Gsto2 (Glutathione S-transferase omega-2) in Rattus norvegicus

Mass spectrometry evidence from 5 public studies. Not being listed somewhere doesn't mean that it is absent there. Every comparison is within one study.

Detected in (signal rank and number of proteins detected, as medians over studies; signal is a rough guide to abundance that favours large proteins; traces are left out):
  testis; no. 970 of 3000 (4 studies, 780 to 1300)
  skeletal muscle; no. 1800 of 3400 (1 study)
  lung; no. 2800 of 5100 (1 study)

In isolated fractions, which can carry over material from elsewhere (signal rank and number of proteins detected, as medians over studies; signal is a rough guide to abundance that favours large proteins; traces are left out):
  spermatids, manchette; no. 300 of 1700 (1 study)

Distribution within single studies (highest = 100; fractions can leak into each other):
  testis 100
  kidney 100, testis 82, skeletal muscle 35, lung 20

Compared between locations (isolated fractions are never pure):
  Rattus norvegicus | lung vs kidney | 5.4× lower (n=4)
  Rattus norvegicus | leg muscle vs kidney | 2.7× lower (n=4)
  Rattus norvegicus | testis vs liver, both fresh frozen | quantified only in testis frozen (n=4)